EG:34F3.5 (EG:34F3.5 protein), Drosophila melanogaster [O77436]

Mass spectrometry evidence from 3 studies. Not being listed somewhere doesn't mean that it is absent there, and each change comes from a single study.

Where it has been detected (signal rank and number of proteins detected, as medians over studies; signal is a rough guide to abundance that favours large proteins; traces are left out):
- prepupa | rank 540 of 6900 (1 study)
- larva | rank 1200 of 5100 (2 studies, 130 to 2300)

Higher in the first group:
- Drosophila melanogaster prepupae; Lsp2 knockdown vs control: 1.6× (n=6)

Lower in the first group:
- dissected guts of adult male Drosophila melanogaster; P. entomophila infection (6 h) vs uninfected: 2.4× (n=5)
- dissected guts of adult male Drosophila melanogaster; P. entomophila infection (16 h) vs uninfected: 4.2× (n=5)
- dissected guts of adult female Drosophila melanogaster; P. entomophila infection (16 h) vs uninfected: quantified only in female uninfected (n=5)